Title: Plasmodium falciparum O-phosphoseryl-tRNA(Sec) selenium transferase (PF3D7_1205100)

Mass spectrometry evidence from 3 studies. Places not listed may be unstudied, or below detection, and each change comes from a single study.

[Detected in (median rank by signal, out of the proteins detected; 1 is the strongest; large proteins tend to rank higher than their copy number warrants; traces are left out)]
asexual blood stage (Plasmodium falciparum with Homo sapiens) [no. 2500 of 5900 (1 study)]
cultured cells [no. 2200 of 3800 (2 studies, 2000 to 2400)]
gametocytes [no. 3000 of 4300 (1 study)]

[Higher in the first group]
Plasmodium falciparum parasites in cultured human red blood cells, whole cell lysate | GID2 knockout vs wild type | 1.6× (n=5)